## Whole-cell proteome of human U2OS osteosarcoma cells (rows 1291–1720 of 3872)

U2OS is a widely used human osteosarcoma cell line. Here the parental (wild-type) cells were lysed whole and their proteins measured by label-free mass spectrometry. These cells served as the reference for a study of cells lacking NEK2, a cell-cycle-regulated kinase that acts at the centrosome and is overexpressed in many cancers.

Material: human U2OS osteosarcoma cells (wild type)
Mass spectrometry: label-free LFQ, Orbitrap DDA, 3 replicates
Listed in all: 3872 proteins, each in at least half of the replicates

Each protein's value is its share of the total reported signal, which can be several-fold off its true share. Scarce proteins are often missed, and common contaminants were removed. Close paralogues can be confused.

Caldesmon (CALD1): 100 ppm
GDP-fucose protein O-fucosyltransferase 1 (POFUT1): 100 ppm
2,4-dienoyl-CoA reductase [(3E)-enoyl-CoA-producing], mitochondrial (DECR1): 100 ppm
Ribose-5-phosphate isomerase (RPIA): 100 ppm
DNA polymerase alpha subunit B (POLA2): 100 ppm
Cleavage and polyadenylation specificity factor subunit 3 (CPSF3): 100 ppm
Nuclear protein localization protein 4 homolog (NPLOC4): 100 ppm
Ubiquitin-conjugating enzyme E2 E2 (UBE2E2/UBE2E3): 100 ppm
Lipoamide acyltransferase component of branched-chain alpha-keto acid dehydrogenase complex, mitochondrial (DBT): 100 ppm
Serine/threonine-protein phosphatase 6 catalytic subunit (PPP6C): 100 ppm
m-AAA protease-interacting protein 1, mitochondrial (MAIP1): 100 ppm
CDGSH iron-sulfur domain-containing protein 2 (CISD2): 100 ppm
Endoplasmic reticulum resident protein 44 (ERP44): 100 ppm
Acyl-CoA 6-desaturase (FADS2): 100 ppm
TP53-binding protein 1 (TP53BP1): 100 ppm
Acyl-protein thioesterase 2 (LYPLA2): 100 ppm
Triokinase/FMN cyclase (TKFC): 100 ppm
Replication factor C subunit 3 (RFC3): 100 ppm
Beta-catenin-like protein 1 (CTNNBL1): 100 ppm
U4/U6 small nuclear ribonucleoprotein Prp31 (PRPF31): 100 ppm
U6 snRNA-associated Sm-like protein LSm8 (LSM8): 100 ppm
NHP2-like protein 1 (SNU13): 100 ppm
FAST kinase domain-containing protein 2, mitochondrial (FASTKD2): 100 ppm
Protein FAM50A (FAM50A): 100 ppm
COP9 signalosome complex subunit 6 (COPS6): 100 ppm
General vesicular transport factor p115 (USO1): 100 ppm
Carboxypeptidase A4 (CPA4): 100 ppm
Catenin beta-1 (CTNNB1): 100 ppm
Retinol dehydrogenase 11 (RDH11): 100 ppm
U6 snRNA-associated Sm-like protein LSm2 (LSM2): 100 ppm
SWI/SNF-related matrix-associated actin-dependent regulator of chromatin subfamily E member 1 (SMARCE1): 100 ppm
Hepatocyte growth factor-regulated tyrosine kinase substrate (HGS): 100 ppm
Insulin receptor substrate 1 (IRS1): 100 ppm
Small glutamine-rich tetratricopeptide repeat-containing protein alpha (SGTA): 100 ppm
Methionine aminopeptidase 1 (METAP1): 100 ppm
Small ribosomal subunit protein mS29 (DAP3): 100 ppm
Diphthine methyl ester synthase (DPH5): 100 ppm
AP-1 complex subunit mu-1 (AP1M1): 100 ppm
Nucleoporin p54 (NUP54): 100 ppm
Testis-specific Y-encoded-like protein 5 (TSPYL5): 100 ppm
Poly(A) RNA polymerase, mitochondrial (MTPAP): 100 ppm
Fructose-2,6-bisphosphatase TIGAR (TIGAR): 100 ppm
Myosin light chain 1/3, skeletal muscle isoform (MYL1/MYL3): 100 ppm
Platelet-activating factor acetylhydrolase IB subunit beta (PAFAH1B1): 100 ppm
TIP41-like protein (TIPRL): 100 ppm
Pyrroline-5-carboxylate reductase 3 (PYCR3): 100 ppm
Ras GTPase-activating protein-binding protein 2 (G3BP2): 100 ppm
Microtubule-associated protein 1 light chain 3 beta 2 (MAP1LC3B2/MAP1LC3B): 100 ppm
Cancer/testis antigen family 45 member A3 (CT45A3/CT45A1/CT45A2/…): 100 ppm
PRA1 family protein 2 (PRAF2): 100 ppm
Glutathione S-transferase LANCL1 (LANCL1): 100 ppm
Mediator of DNA damage checkpoint protein 1 (MDC1): 100 ppm
ADP-ribosylation factor-like protein 1 (ARL1): 100 ppm
Acyl carrier protein, mitochondrial (NDUFAB1): 100 ppm
Serine/arginine-rich splicing factor 7 (SRSF7): 100 ppm
Nuclear pore complex protein Nup107 (NUP107): 99 ppm
Arginine and glutamate-rich protein 1 (ARGLU1): 99 ppm
Phosphoribosyl pyrophosphate synthase-associated protein 1 (PRPSAP1): 99 ppm
Synaptogyrin-2 (SYNGR2): 99 ppm
Gasdermin-D (GSDMD): 99 ppm
26S proteasome non-ATPase regulatory subunit 5 (PSMD5): 99 ppm
SURP and G-patch domain-containing protein 2 (SUGP2): 99 ppm
MAP kinase-interacting serine/threonine-protein kinase 1 (MKNK1): 99 ppm
Transmembrane 9 superfamily member 3 (TM9SF3): 99 ppm
Cytochrome b-c1 complex subunit 6, mitochondrial (UQCRH/UQCRHL): 98 ppm
Polypeptide N-acetylgalactosaminyltransferase 2 (GALNT2): 98 ppm
Trafficking protein particle complex subunit 3 (TRAPPC3): 98 ppm
WD repeat-containing protein 43 (WDR43): 98 ppm
Protein kish-A (TMEM167A): 98 ppm
Macrophage-capping protein (CAPG): 98 ppm
Prefoldin subunit 1 (PFDN1): 98 ppm
MMS19 nucleotide excision repair protein homolog (MMS19): 98 ppm
NADH dehydrogenase [ubiquinone] 1 alpha subcomplex subunit 6 (NDUFA6): 98 ppm
Zinc phosphodiesterase ELAC protein 2 (ELAC2): 98 ppm
Serine/arginine-rich splicing factor 5 (SRSF5): 98 ppm
Zinc finger CCCH domain-containing protein 15 (ZC3H15): 97 ppm
Vesicle-associated membrane protein 3 (VAMP3/VAMP2): 97 ppm
Oligoribonuclease, mitochondrial (REXO2): 97 ppm
Eukaryotic translation initiation factor 1A, X-chromosomal (EIF1AX/EIF1AY): 97 ppm
U3 small nucleolar RNA-associated protein 4 homolog (UTP4): 97 ppm
Translation initiation factor eIF2B subunit epsilon (EIF2B5): 97 ppm
Striatin (STRN): 97 ppm
Serine/arginine repetitive matrix protein 2 (SRRM2): 97 ppm
Exportin-T (XPOT): 97 ppm
Prenylcysteine oxidase 1 (PCYOX1): 97 ppm
UBX domain-containing protein 1 (UBXN1): 97 ppm
Dual specificity mitogen-activated protein kinase kinase 2 (MAP2K2): 97 ppm
Sorting nexin-8 (SNX8): 97 ppm
Glutaredoxin-3 (GLRX3): 97 ppm
Phenylalanine--tRNA ligase alpha subunit (FARSA): 97 ppm
Malignant T-cell-amplified sequence 1 (MCTS1/MCTS2): 97 ppm
LIM domain and actin-binding protein 1 (LIMA1): 96 ppm
Integrator complex subunit 4 (INTS4): 96 ppm
4-trimethylaminobutyraldehyde dehydrogenase (ALDH9A1): 96 ppm
182 kDa tankyrase-1-binding protein (TNKS1BP1): 96 ppm
Palmitoyl-protein thioesterase 1 (PPT1): 96 ppm
Deoxycytidine kinase (DCK): 96 ppm
Transcription factor BTF3 (BTF3): 96 ppm
Sterol O-acyltransferase 1 (SOAT1): 96 ppm
Protein PRRC1 (PRRC1): 96 ppm
Xaa-Pro dipeptidase (PEPD): 96 ppm
Succinate--CoA ligase [GDP-forming] subunit beta, mitochondrial (SUCLG2): 96 ppm
Alpha-endosulfine (ENSA): 96 ppm
U3 small nucleolar RNA-interacting protein 2 (RRP9): 96 ppm
RNA cytidine acetyltransferase (NAT10): 95 ppm
Putative RNA-binding protein Luc7-like 2 (LUC7L2): 95 ppm
ATP-dependent RNA helicase DDX42 (DDX42): 95 ppm
Membrane-bound acylglycerophosphatidylinositol O-acyltransferase MBOAT7 (MBOAT7): 95 ppm
Deoxycytidylate deaminase (DCTD): 95 ppm
Mini-chromosome maintenance complex-binding protein (MCMBP): 95 ppm
La-related protein 1 (LARP1): 95 ppm
Syndecan-1 (SDC1): 95 ppm
Polyribonucleotide nucleotidyltransferase 1, mitochondrial (PNPT1): 95 ppm
CCAAT/enhancer-binding protein zeta (CEBPZ): 95 ppm
Bifunctional coenzyme A synthase (COASY): 94 ppm
Cullin-2 (CUL2): 94 ppm
Medium-chain specific acyl-CoA dehydrogenase, mitochondrial (ACADM): 94 ppm
(E3-independent) E2 ubiquitin-conjugating enzyme (UBE2O): 94 ppm
Protein FAM98B (FAM98B): 94 ppm
Cystathionine beta-synthase (CBS): 94 ppm
Centromere/kinetochore protein zw10 homolog (ZW10): 94 ppm
Splicing factor U2AF 35 kDa subunit (U2AF1/U2AF1L4): 94 ppm
NADH dehydrogenase [ubiquinone] 1 beta subcomplex subunit 10 (NDUFB10): 94 ppm
Cell division cycle and apoptosis regulator protein 1 (CCAR1): 94 ppm
Sorting nexin-2 (SNX2): 94 ppm
Regulator of nonsense transcripts 1 (UPF1): 93 ppm
Ubiquitin-like domain-containing CTD phosphatase 1 (UBLCP1): 93 ppm
Probable ATP-dependent RNA helicase DDX46 (DDX46): 93 ppm
Ubiquitin-like modifier-activating enzyme 6 (UBA6): 93 ppm
N-alpha-acetyltransferase 15, NatA auxiliary subunit (NAA15): 93 ppm
ATP synthase subunit epsilon-like protein, mitochondrial (ATP5F1EP2/ATP5F1E): 93 ppm
RNA guanine-N7 methyltransferase-activating subunit-like protein (RAMACL/RAMAC): 93 ppm
Phosphomannomutase 2 (PMM2): 93 ppm
Casein kinase I isoform alpha (CSNK1A1): 93 ppm
Probable glutathione peroxidase 8 (GPX8): 93 ppm
Ubiquitin-fold modifier-conjugating enzyme 1 (UFC1): 93 ppm
Intraflagellar transport protein 25 homolog (IFT25): 93 ppm
CD81 antigen (CD81): 93 ppm
Chromobox protein homolog 5 (CBX5): 93 ppm
Tricarboxylate transport protein, mitochondrial (SLC25A1): 93 ppm
Signal peptidase complex catalytic subunit SEC11A (SEC11A): 92 ppm
Phosphoserine aminotransferase (PSAT1): 92 ppm
Protein ecdysoneless homolog (ECD): 92 ppm
Protein RER1 (RER1): 92 ppm
Isoleucine--tRNA ligase, mitochondrial (IARS2): 92 ppm
Tyrosine--tRNA ligase, mitochondrial (YARS2): 92 ppm
CUGBP Elav-like family member 1 (CELF1): 92 ppm
Clathrin light chain B (CLTB): 92 ppm
Periodic tryptophan protein 2 homolog (PWP2): 92 ppm
Zinc finger CCHC domain-containing protein 8 (ZCCHC8): 92 ppm
Dual specificity mitogen-activated protein kinase kinase 4 (MAP2K4): 92 ppm
ADP-ribosylation factor-like protein 8A (ARL8A): 91 ppm
La-related protein 4 (LARP4): 91 ppm
Synaptojanin-2-binding protein (SYNJ2BP): 91 ppm
Cdc42 effector protein 4 (CDC42EP4): 91 ppm
Lysosomal Pro-X carboxypeptidase (PRCP): 91 ppm
Large ribosomal subunit protein bL28m (MRPL28): 91 ppm
Thioredoxin domain-containing protein 12 (TXNDC12): 91 ppm
Golgi SNAP receptor complex member 1 (GOSR1): 91 ppm, detected in 2 of 3
Reticulocalbin-2 (RCN2): 91 ppm
Malectin (MLEC): 91 ppm
Luc7-like protein 3 (LUC7L3): 91 ppm
Probable ATP-dependent RNA helicase DDX27 (DDX27): 90 ppm
Aldehyde dehydrogenase 1A1 (ALDH1A1): 90 ppm
Transforming acidic coiled-coil-containing protein 1 (TACC1): 90 ppm
Small ribosomal subunit protein mS27 (MRPS27): 90 ppm
Emerin (EMD): 90 ppm
Cleavage stimulation factor subunit 2 (CSTF2): 90 ppm
Mitochondrial proton/calcium exchanger protein (LETM1): 90 ppm
Tumor protein D54 (TPD52L2): 90 ppm
RNA helicase aquarius (AQR): 90 ppm
Adenylate kinase isoenzyme 6 (AK6): 90 ppm
DNA-directed RNA polymerases I, II, and III subunit RPABC1 (POLR2E): 90 ppm
Ras-related protein Ral-A (RALA): 89 ppm
Polycomb complex protein BMI-1 (BMI1): 89 ppm
Pre-mRNA-splicing factor 38A (PRPF38A): 89 ppm
Cilia- and flagella-associated protein 20 (CFAP20): 89 ppm
ADP-ribosylation factor 6 (ARF6): 89 ppm
Core-binding factor subunit beta (CBFB): 89 ppm
Large ribosomal subunit protein bL19m (MRPL19): 89 ppm
Transmembrane emp24 domain-containing protein 5 (TMED5): 89 ppm
Sorcin (SRI): 89 ppm
V-type proton ATPase subunit E 1 (ATP6V1E1): 89 ppm
NSFL1 cofactor p47 (NSFL1C): 89 ppm
PDZ and LIM domain protein 7 (PDLIM7): 89 ppm
Unconventional myosin-Ib (MYO1B): 89 ppm
IST1 homolog (IST1): 89 ppm
Glutamine amidotransferase-like class 1 domain-containing protein 3, mitochondrial (GATD3): 89 ppm
Nuclear receptor-binding protein (NRBP1): 89 ppm
Creatine kinase U-type, mitochondrial (CKMT1A): 88 ppm
Oxysterol-binding protein 1 (OSBP): 88 ppm
Kinesin-like protein KIF2C (KIF2C): 88 ppm
Caspase-3 (CASP3): 88 ppm
Zinc finger Ran-binding domain-containing protein 2 (ZRANB2): 88 ppm
DCN1-like protein 1 (DCUN1D1): 88 ppm
Dipeptidyl peptidase 1 (CTSC): 88 ppm
Serpin B6 (SERPINB6): 88 ppm
NADH-ubiquinone oxidoreductase 75 kDa subunit, mitochondrial (NDUFS1): 88 ppm
Histone-arginine methyltransferase CARM1 (CARM1): 88 ppm
Protein kinase C and casein kinase substrate in neurons protein 2 (PACSIN2): 88 ppm
Prolyl endopeptidase (PREP): 88 ppm
Double-stranded RNA-specific adenosine deaminase (ADAR): 88 ppm
WD repeat-containing protein 18 (WDR18): 88 ppm
Hexokinase-2 (HK2): 88 ppm
Collagen alpha-1(VI) chain (COL6A1): 87 ppm
Serine/arginine-rich splicing factor 9 (SRSF9): 87 ppm
ATP-dependent RNA helicase DDX51 (DDX51): 87 ppm
Large ribosomal subunit protein mL44 (MRPL44): 87 ppm
Prolyl 4-hydroxylase subunit alpha-1 (P4HA1): 87 ppm
N-acetylglucosamine-6-sulfatase (GNS): 87 ppm
Mannose-P-dolichol utilization defect 1 protein (MPDU1): 87 ppm
Serine/threonine-protein kinase OSR1 (OXSR1): 87 ppm
Splicing factor 3B subunit 4 (SF3B4): 87 ppm
Lysosomal alpha-glucosidase (GAA): 87 ppm
Nucleolar protein 11 (NOL11): 86 ppm
E3 ubiquitin-protein ligase listerin (LTN1): 86 ppm
Glutamate--cysteine ligase regulatory subunit (GCLM): 86 ppm
Guanine nucleotide-binding protein-like 1 (GNL1): 86 ppm
Isovaleryl-CoA dehydrogenase, mitochondrial (IVD): 86 ppm
EH domain-containing protein 4 (EHD4): 86 ppm
Sphingosine-1-phosphate lyase 1 (SGPL1): 86 ppm
DNA-directed RNA polymerase II subunit RPB2 (POLR2B): 86 ppm
AP-3 complex subunit beta-1 (AP3B1): 86 ppm
E3 ubiquitin-protein ligase NEDD4 (NEDD4): 86 ppm
Condensin complex subunit 2 (NCAPH): 86 ppm
Phosphatidylethanolamine-binding protein 1 (PEBP1): 85 ppm
Small ribosomal subunit protein mS22 (MRPS22): 85 ppm
Cullin-3 (CUL3): 85 ppm
3-ketoacyl-CoA thiolase, mitochondrial (ACAA2): 85 ppm
Acidic leucine-rich nuclear phosphoprotein 32 family member E (ANP32E): 85 ppm
Dolichol-phosphate mannosyltransferase subunit 3 (DPM3): 85 ppm
Cyclin-L1 (CCNL1): 85 ppm
Proline-, glutamic acid- and leucine-rich protein 1 (PELP1): 85 ppm
Tubulin gamma-1 chain (TUBG1/TUBG2): 85 ppm
Damage-control phosphatase ARMT1 (ARMT1): 85 ppm
Glycerol-3-phosphate phosphatase (PGP): 84 ppm
WD repeat-containing protein 82 (WDR82): 84 ppm
Apoptotic chromatin condensation inducer in the nucleus (ACIN1): 84 ppm
Small ribosomal subunit protein uS7m (MRPS7): 84 ppm
Target of Myb1 membrane trafficking protein (TOM1): 84 ppm
Exosome complex component RRP4 (EXOSC2): 84 ppm
Endothelial differentiation-related factor 1 (EDF1): 84 ppm
DNA (cytosine-5)-methyltransferase 1 (DNMT1): 84 ppm
E3 SUMO-protein ligase RanBP2 (RANBP2): 84 ppm
BH3-interacting domain death agonist (BID): 84 ppm
Protein tyrosine phosphatase type IVA 2 (PTP4A2): 84 ppm
Prefoldin subunit 5 (PFDN5): 84 ppm
COP9 signalosome complex subunit 2 (COPS2): 83 ppm
Protein PRRC2C (PRRC2C): 83 ppm
Peptidyl-prolyl cis-trans isomerase H (PPIH): 83 ppm
CD276 antigen (CD276): 83 ppm
Aminopeptidase B (RNPEP): 83 ppm
Cyclin-dependent kinase 2 (CDK2): 83 ppm
Glyoxalase domain-containing protein 4 (GLOD4): 83 ppm
SWI/SNF-related matrix-associated actin-dependent regulator of chromatin subfamily B member 1 (SMARCB1): 83 ppm
Prolyl 3-hydroxylase 1 (P3H1): 83 ppm
Nuclear pore complex protein Nup160 (NUP160): 83 ppm
Ribosome-binding protein 1 (RRBP1): 83 ppm
Structural maintenance of chromosomes protein 3 (SMC3): 83 ppm
Aspartate--tRNA ligase, mitochondrial (DARS2): 83 ppm
CDK5 regulatory subunit-associated protein 3 (CDK5RAP3): 83 ppm
Nuclear pore complex protein Nup88 (NUP88): 83 ppm
Protein FAM114A2 (FAM114A2): 82 ppm
Dynactin subunit 3 (DCTN3): 82 ppm
Pericentriolar material 1 protein (PCM1): 82 ppm
Receptor expression-enhancing protein 5 (REEP5): 82 ppm, detected in 2 of 3
cAMP-dependent protein kinase type II-alpha regulatory subunit (PRKAR2A): 82 ppm
SWI/SNF-related matrix-associated actin-dependent regulator of chromatin subfamily D member 2 (SMARCD2): 82 ppm
Dehydrogenase/reductase SDR family member 7 (DHRS7): 82 ppm
5'-AMP-activated protein kinase subunit gamma-1 (PRKAG1): 82 ppm
Protein phosphatase methylesterase 1 (PPME1): 82 ppm
Xaa-Pro aminopeptidase 1 (XPNPEP1): 82 ppm
Mitochondrial-processing peptidase subunit beta (PMPCB): 82 ppm
Ribosomal RNA small subunit methyltransferase NEP1 (EMG1): 82 ppm
Dystonin (DST): 82 ppm
Small ribosomal subunit protein mS40 (MRPS18B): 82 ppm
CD151 antigen (CD151): 82 ppm
Nicotinate-nucleotide pyrophosphorylase [carboxylating] (QPRT): 81 ppm
Transcription factor A, mitochondrial (TFAM): 81 ppm
Cleavage stimulation factor subunit 3 (CSTF3): 81 ppm
Sterol-4-alpha-carboxylate 3-dehydrogenase, decarboxylating (NSDHL): 81 ppm
G-rich sequence factor 1 (GRSF1): 81 ppm
Thiosulfate sulfurtransferase (TST): 81 ppm
Golgi phosphoprotein 3 (GOLPH3): 81 ppm
Sorting and assembly machinery component 50 homolog (SAMM50): 81 ppm
SUN domain-containing protein 1 (SUN1): 81 ppm
Adaptin ear-binding coat-associated protein 1 (NECAP1): 81 ppm
NADH dehydrogenase [ubiquinone] 1 alpha subcomplex subunit 10, mitochondrial (NDUFA10): 81 ppm
Programmed cell death protein 10 (PDCD10): 81 ppm
Protein LLP homolog (LLPH): 81 ppm
Nucleobindin-2 (NUCB2): 81 ppm
Casein kinase II subunit alpha' (CSNK2A2): 80 ppm
Heme oxygenase 2 (HMOX2): 80 ppm
Serine/threonine-protein phosphatase 2A 56 kDa regulatory subunit delta isoform (PPP2R5D): 80 ppm
Protein dpy-30 homolog (DPY30): 80 ppm
COP9 signalosome complex subunit 7a (COPS7A): 80 ppm
Negative elongation factor B (NELFB): 80 ppm
Histone-binding protein RBBP7 (RBBP7): 80 ppm
U3 small nucleolar RNA-associated protein 15 homolog (UTP15): 80 ppm
Creatine kinase B-type (CKB): 80 ppm
NudC domain-containing protein 3 (NUDCD3): 80 ppm
Pre-mRNA-processing factor 6 (PRPF6): 80 ppm
SEC23-interacting protein (SEC23IP): 80 ppm
Immediate early response 3-interacting protein 1 (IER3IP1): 79 ppm
Galactokinase (GALK1): 79 ppm
Transmembrane protein 205 (TMEM205): 79 ppm
FAS-associated factor 2 (FAF2): 79 ppm
Cdc42-interacting protein 4 (TRIP10): 79 ppm
Conserved oligomeric Golgi complex subunit 7 (COG7): 79 ppm
Epoxide hydrolase 1 (EPHX1): 79 ppm
Melanoma-associated antigen 1 (MAGEA1): 79 ppm
Tyrosine-protein phosphatase non-receptor type 1 (PTPN1): 79 ppm
Neuroplastin (NPTN): 79 ppm
Glycogen phosphorylase, brain form (PYGB): 79 ppm
Ras-related protein Rab-13 (RAB13): 79 ppm
Enoyl-CoA delta isomerase 1, mitochondrial (ECI1): 79 ppm
Importin subunit alpha-5 (KPNA1): 79 ppm
Ras-related protein Rap-2b (RAP2B): 79 ppm
5'-3' exoribonuclease 2 (XRN2): 78 ppm
Gamma-interferon-inducible protein 16 (IFI16): 78 ppm
Platelet-activating factor acetylhydrolase IB subunit alpha2 (PAFAH1B2): 78 ppm
7-dehydrocholesterol reductase (DHCR7): 78 ppm
Large ribosomal subunit protein uL1m (MRPL1): 78 ppm
Nuclear pore complex protein Nup85 (NUP85): 78 ppm
Thioredoxin, mitochondrial (TXN2): 78 ppm
Uncharacterized protein C11orf98 (C11orf98): 78 ppm
Protein HEXIM1 (HEXIM1): 78 ppm
Pyridoxal phosphate homeostasis protein (PLPBP): 78 ppm
Small ribosomal subunit protein mS35 (MRPS35): 78 ppm
mRNA-capping enzyme (RNGTT): 78 ppm
NADPH--cytochrome P450 reductase (POR): 78 ppm
SWI/SNF complex subunit SMARCC2 (SMARCC2): 78 ppm
Phosphatidylinositol 5-phosphate 4-kinase type-2 alpha (PIP4K2A): 78 ppm
ELKS/Rab6-interacting/CAST family member 1 (ERC1): 78 ppm
Ras-related protein Rab-34 (RAB34): 78 ppm
SAFB-like transcription modulator (SLTM): 77 ppm
NudC domain-containing protein 1 (NUDCD1): 77 ppm
Small ribosomal subunit protein bS1m (MRPS28): 77 ppm
Proteasome subunit beta type-9 (PSMB9): 77 ppm
COMM domain-containing protein 4 (COMMD4): 77 ppm
Helicase MOV-10 (MOV10): 77 ppm
DNA polymerase epsilon subunit 3 (POLE3): 77 ppm
Multifunctional procollagen lysine hydroxylase and glycosyltransferase LH3 (PLOD3): 77 ppm
BRO1 domain-containing protein BROX (BROX): 77 ppm
RRP12-like protein (RRP12): 76 ppm
Lon protease homolog, mitochondrial (LONP1): 76 ppm
Scaffold protein ILK (ILK): 76 ppm
Rho-associated protein kinase 2 (ROCK2): 76 ppm
tRNA methyltransferase 10 homolog C (TRMT10C): 76 ppm
Anamorsin (CIAPIN1): 76 ppm
Coiled-coil domain-containing protein 86 (CCDC86): 76 ppm
Elongation factor G, mitochondrial (GFM1): 76 ppm
Septin-10 (SEPTIN10): 76 ppm
Nucleoporin Nup37 (NUP37): 76 ppm
Probable ATP-dependent RNA helicase DDX23 (DDX23): 76 ppm
Peptidyl-prolyl cis-trans isomerase FKBP5 (FKBP5): 76 ppm
Lanosterol 14-alpha demethylase (CYP51A1): 76 ppm
NADH dehydrogenase [ubiquinone] 1 alpha subcomplex subunit 13 (NDUFA13): 76 ppm
Something about silencing protein 10 (UTP3): 76 ppm
Mitogen-activated protein kinase 3 (MAPK3): 75 ppm
Forkhead box protein K1 (FOXK1): 75 ppm
THUMP domain-containing protein 1 (THUMPD1): 75 ppm
Synaptosomal-associated protein 29 (SNAP29): 75 ppm
Charged multivesicular body protein 3 (CHMP3): 75 ppm
Nck-associated protein 1 (NCKAP1): 75 ppm
DNA ligase 1 (LIG1): 75 ppm
Inositol monophosphatase 1 (IMPA1): 75 ppm
Protein Niban 2 (NIBAN2): 75 ppm
Ubiquitin-like-conjugating enzyme ATG3 (ATG3): 75 ppm
G2/mitotic-specific cyclin-B1 (CCNB1): 75 ppm
Actin-related protein 2/3 complex subunit 5-like protein (ARPC5L): 75 ppm
Protein diaphanous homolog 1 (DIAPH1): 75 ppm
Calcium homeostasis endoplasmic reticulum protein (CHERP): 75 ppm
Dihydropteridine reductase (QDPR): 75 ppm
Probable cytosolic iron-sulfur protein assembly protein CIAO1 (CIAO1): 75 ppm
Kinesin light chain 1 (KLC1): 75 ppm
Small subunit processome component 20 homolog (UTP20): 75 ppm
Tubulin--tyrosine ligase-like protein 12 (TTLL12): 75 ppm
Tyrosine-protein phosphatase non-receptor type 11 (PTPN11): 74 ppm
Survival of motor neuron-related-splicing factor 30 (SMNDC1): 74 ppm
Serine/threonine-protein phosphatase 5 (PPP5C): 74 ppm
Cytoplasmic dynein 1 light intermediate chain 2 (DYNC1LI2): 74 ppm
SPATS2-like protein (SPATS2L): 74 ppm
GTPase-activating protein and VPS9 domain-containing protein 1 (GAPVD1): 74 ppm
5'-3' exonuclease PLD3 (PLD3): 74 ppm
Ribose-phosphate pyrophosphokinase 2 (PRPS2): 74 ppm
Enolase-phosphatase E1 (ENOPH1): 74 ppm
Mannose-1-phosphate guanylyltransferase catalytic subunit beta (GMPPB): 74 ppm
Origin recognition complex subunit 2 (ORC2): 74 ppm
Gem-associated protein 5 (GEMIN5): 74 ppm
Nucleolar transcription factor 1 (UBTF): 74 ppm
Histone chaperone ASF1A (ASF1A): 74 ppm
Cytochrome b-c1 complex subunit 8 (UQCRQ): 74 ppm
Clusterin (CLU): 74 ppm
Cartilage-associated protein (CRTAP): 74 ppm
Protein S100-A13 (S100A13): 73 ppm
Thioredoxin-related transmembrane protein 2 (TMX2): 73 ppm
HCLS1-binding protein 3 (HS1BP3): 73 ppm
Leukocyte elastase inhibitor (SERPINB1): 73 ppm
Retinoid-inducible serine carboxypeptidase (SCPEP1): 73 ppm
Growth hormone-inducible transmembrane protein (GHITM): 73 ppm
Torsin-1A-interacting protein 1 (TOR1AIP1): 73 ppm
5'-AMP-activated protein kinase catalytic subunit alpha-1 (PRKAA1): 73 ppm
Pyrroline-5-carboxylate reductase 2 (PYCR2): 73 ppm
Phosphoacetylglucosamine mutase (PGM3): 73 ppm
Nuclear cap-binding protein subunit 1 (NCBP1): 73 ppm
Mannose-1-phosphate guanylyltransferase regulatory subunit alpha (GMPPA): 72 ppm
WD repeat-containing protein 3 (WDR3): 72 ppm
Sequestosome-1 (SQSTM1): 72 ppm
U3 small nucleolar ribonucleoprotein protein IMP3 (IMP3): 72 ppm
Abl interactor 1 (ABI1): 72 ppm
Isocitrate dehydrogenase [NAD] subunit beta, mitochondrial (IDH3B): 72 ppm
Beta-hexosaminidase subunit alpha (HEXA): 72 ppm
RNA-binding protein 4 (RBM4): 72 ppm
Paraspeckle component 1 (PSPC1): 72 ppm
D-dopachrome decarboxylase (DDT/DDTL): 72 ppm
Guanylate-binding protein 1 (GBP1): 72 ppm
PAT complex subunit CCDC47 (CCDC47): 72 ppm
Vitamin K epoxide reductase complex subunit 1-like protein 1 (VKORC1L1): 72 ppm
CD59 glycoprotein (CD59): 72 ppm
Pleckstrin homology-like domain family B member 1 (PHLDB1): 71 ppm
Tetratricopeptide repeat protein 4 (TTC4): 71 ppm
Dynamin-1 (DNM1): 71 ppm
GRIP1-associated protein 1 (GRIPAP1): 71 ppm
DNA primase large subunit (PRIM2): 71 ppm
UDP-N-acetylglucosamine--peptide N-acetylglucosaminyltransferase 110 kDa subunit (OGT): 71 ppm
Alpha-adducin (ADD1): 71 ppm
tRNA (guanine(26)-N(2))-dimethyltransferase (TRMT1): 71 ppm
Afadin (AFDN): 71 ppm
L-xylulose reductase (DCXR): 71 ppm